**stm1, Vacuolar arginine/histidine antiporter stm1 in Schizosaccharomyces pombe**

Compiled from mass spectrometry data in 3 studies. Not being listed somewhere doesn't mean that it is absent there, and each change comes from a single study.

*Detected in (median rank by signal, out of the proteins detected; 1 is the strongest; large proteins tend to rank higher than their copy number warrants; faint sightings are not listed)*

- cultured cells [#840 of 3600 (1 study)]

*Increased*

- thiamine (3 h, slp1 repression) vs no thiamine (3 h), in fission yeast p41-nmt1:slp1 cells grown in EMM: 1.7-fold (n=4)
- thiamine (4 h, slp1 repression) vs 0 h, in fission yeast p41-nmt1:slp1 cells grown in EMM: 1.6-fold (n=4)
- thiamine (5 h, slp1 repression) vs 0 h, in fission yeast p41-nmt1:slp1 cells grown in EMM: 2-fold (n=4)
- thiamine (6 h, slp1 repression) vs 0 h, in fission yeast p41-nmt1:slp1 cells grown in EMM: 2-fold (n=4)

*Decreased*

- phosphate-free medium for 8 h vs before starvation, in Schizosaccharomyces pombe whole-cell lysates: 1.7-fold
- phosphate-free medium for 12 h vs before starvation, in Schizosaccharomyces pombe whole-cell lysates: 2-fold
- phosphate-free medium for 24 h vs before starvation, in Schizosaccharomyces pombe whole-cell lysates: 3.2-fold